Title: Glycine max LOC100796487 WPP domain-containing protein

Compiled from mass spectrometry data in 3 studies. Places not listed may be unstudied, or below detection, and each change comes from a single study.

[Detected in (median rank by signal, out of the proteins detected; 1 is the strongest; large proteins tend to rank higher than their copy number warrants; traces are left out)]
leaf  #2100 of 7200 (1 study)
radicle  #2000 of 3100 (1 study)
root  #3600 of 5500 (1 study)